== Sulfoacetaldehyde ==

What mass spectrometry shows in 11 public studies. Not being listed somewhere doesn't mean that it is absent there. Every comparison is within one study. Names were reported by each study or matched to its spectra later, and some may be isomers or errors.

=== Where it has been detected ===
blood plasma (Homo sapiens)  3 studies
blood serum (Canis lupus familiaris)  2 studies
whole animal (Aphaenogaster picea)  1 study
HT-29 cells (Homo sapiens)  1 study
CD8+ T cells (Mus musculus)  1 study
brain (Rattus norvegicus)  1 study
stromatolite mat (microbial community)  1 study
dental plaque (microbial community with Homo sapiens)  1 study